## Methanococcus maripaludis MMP0618 (Uncharacterized protein MMP0618)

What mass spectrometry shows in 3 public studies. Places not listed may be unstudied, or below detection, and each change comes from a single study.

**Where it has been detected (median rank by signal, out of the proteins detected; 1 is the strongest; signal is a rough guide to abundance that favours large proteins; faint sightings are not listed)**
  cultured cells (Methanococcus maripaludis with Desulfovibrio vulgaris)	#440 of 3000 (1 study)
  cultured cells	#350 of 730 (3 studies, 230 to 370)

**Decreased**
  syntrophic coculture of Methanococcus maripaludis and Desulfovibrio vulgaris; HR2 coculture sample 300 vs ancestral coculture: 1.6-fold (n=5)
  syntrophic coculture of Methanococcus maripaludis and Desulfovibrio vulgaris; HR2 coculture sample 1000 vs ancestral coculture: 3.1-fold (n=5)